Polar metabolites in vehicle-treated human colorectal cancer cells (Colo205 and LIM1215)

Two human colorectal cancer cell lines, Colo205 and LIM1215, were grown in culture and given the DMSO vehicle alone for 24 hours. Metabolism was stopped with liquid nitrogen after a quick water rinse, and polar metabolites were extracted in cold methanol–chloroform. They were then measured by targeted HILIC LC-MS in negative ion mode. These cells are the untreated reference for an experiment on blocking mitochondrial respiration.

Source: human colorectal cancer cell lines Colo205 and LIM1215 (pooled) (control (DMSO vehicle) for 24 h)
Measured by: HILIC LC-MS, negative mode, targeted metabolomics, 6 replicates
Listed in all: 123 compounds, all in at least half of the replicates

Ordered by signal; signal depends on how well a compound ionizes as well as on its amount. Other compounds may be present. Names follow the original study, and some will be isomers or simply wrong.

Glutamic acid
myo-Inositol
Taurine
Pyroglutamic acid
Glutamine
Pantothenic acid
Malic acid
Threonine
Threonic acid
UDP-N-acetylglucosamine
Phenylalanine
Tyrosine
GABA
Isoleucine
Leucine
Aspartic acid
Valine
Proline
AMP
Serine
N-Acetylglutamic acid
Fumaric acid
Methionine
Citric acid
Oleic acid
Stearic acid
Tryptophan
Palmitic acid
D-Lactic acid
Alanine
ADP
Orotidine
Maleic acid
beta-Alanine
N-Acetylneuraminic acid
NAD+
ATP
Glycine
Succinic acid
Glucose
Xanthine
Coenzyme A
Glutaconic acid
Uracil
Galactonolactone
N-alpha-Acetyllysine
S-Adenosylhomocysteine
Orotic acid
N-Acetylglutamine
Glucose 6-phosphate
D-2-Hydroxyglutaric acid
UMP
UDP-glucose
Isethionic acid
gamma-Butyrolactone
Asparagine
Arabinose
Thiamine pyrophosphate
N-Acetylalanine
Pyridoxine
3,3-Dimethylglutaric acid
Fructose
Hypotaurine
Ketoleucine
Nonanoic acid
gamma-Caprolactone
Myristic acid
Methionine sulfoxide
Glycerophosphocholine
Azelaic acid
Sorbitol
Lysine
Hypoxanthine
UDP
Fructose 6-phosphate
Gluconic acid
Acetoacetic acid
GMP
Glutathione disulfide
Linoleic acid
Arginine
cis-Aconitic acid
Malonic acid
Itaconic acid
5-Aminopentanoic acid
Allantoin
Lauric acid
2-Oxoglutaric acid
Behenic acid
Galacturonic acid
Succinic anhydride
Pentadecanoic acid
FAD
Heptadecanoic acid
Arachidic acid
4-Hydroxyproline
Pyruvic acid
PA 16:0_16:0
Capric acid
CDP-choline
Xylitol
Caprylic acid
Glucuronic acid
Adenine
2-Phenylglycine
Glyceric acid
Urocanic acid
Acetyl-CoA
Ribose 5-phosphate
Ethylmalonic acid
Glycerol 3-phosphate
Fructose 1,6-bisphosphate
GDP
Octadecanedioic acid
Carbamoylaspartic acid
NADP+
2-Methylcitric acid
Aminoadipic acid
Lipoic acid
Glyceraldehyde 3-phosphate
GTP
Isomaltose
Deoxycytidine

Glutamic acid, myo-inositol, taurine and glutamine lead the list, which fits the large free amino acid and osmolyte pools typical of cultured cells. Pyroglutamic acid may partly form from glutamine and glutamate inside the ion source. Signal strength in negative-mode electrospray differs a great deal between compounds, so the ranking reflects detector response as well as amount. The six replicates are three cultures each of just two cell lines, so they reflect variation between cultures rather than between many tumours.